## Secreted proteins of Saprospira sp. CCB-QB6 in low- versus high-nutrient medium

Saprospira sp. CCB-QB6 is a marine filamentous bacterium that kills Vibrio parahaemolyticus. It preys when nutrients are scarce and not when they are plentiful. Axenic cultures were grown for 9 hours in low- or high-nutrient medium, and proteins in the cell-free, concentrated supernatant were compared to see how secretion shifts with the conditions that favour predation.

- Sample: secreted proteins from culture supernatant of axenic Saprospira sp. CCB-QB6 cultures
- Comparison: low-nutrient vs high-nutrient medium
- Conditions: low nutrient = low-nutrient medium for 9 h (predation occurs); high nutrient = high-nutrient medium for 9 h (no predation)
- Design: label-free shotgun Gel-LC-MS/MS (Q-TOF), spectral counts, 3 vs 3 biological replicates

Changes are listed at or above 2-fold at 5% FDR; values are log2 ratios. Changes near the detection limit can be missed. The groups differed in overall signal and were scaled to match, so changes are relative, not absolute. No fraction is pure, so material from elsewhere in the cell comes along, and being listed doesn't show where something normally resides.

Of 58 proteins compared, 1 was higher and 5 lower in “low nutrient” than in “high nutrient”.

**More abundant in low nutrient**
Symbol	Description	Log2 ratio	Same direction in
SGRA_4206	Iron-regulated protein FrpC	+3.3	3/3

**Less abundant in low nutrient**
Gene	Description	Log2 ratio	Same direction in
SGRA_1317	Cytoplasmic fibril protein	-4.2	3/3
SGRA_0967	Rhs family-like protein	-2.8	3/3

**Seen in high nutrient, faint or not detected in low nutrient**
Symbol	Protein name	Replicates detected
SGRA_2923	Glutamate dehydrogenase	3/3
SapgrDRAFT_1155	citrate synthase (unknown stereospecificity)	3/3
SapgrDRAFT_0909	Putative phage tail region protein	3/3

An iron-regulated FrpC-like protein, related to RTX-family secreted proteins, is higher under low nutrients. Glutamate dehydrogenase, citrate synthase and a cytoplasmic fibril protein are lower or not detected there. Because these are cytoplasmic proteins, their drop may partly reflect less cell lysis or leakage in the poorer medium rather than changed secretion.